**RHTO_06766, 60S ribosomal protein l44 in Rhodotorula toruloides**

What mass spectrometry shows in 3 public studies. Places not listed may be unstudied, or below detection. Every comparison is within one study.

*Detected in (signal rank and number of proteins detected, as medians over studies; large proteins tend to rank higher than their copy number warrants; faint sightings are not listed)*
cultured cells | rank 150 of 2800 (3 studies, 51 to 920)

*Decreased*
xylose vs glucose as sole carbon source, in Rhodotorula toruloides CBS 14 cells grown in batch bioreactor cultures under nitrogen limitation: 1.6x (n=3)
adapted strain with 20 mmol/L H2O2 (171 h) vs parental strain without H2O2 (168 h), both in late stationary phase, in Rhodotorula toruloides cells grown on xylose in batch bioreactors: 1.9x (n=3)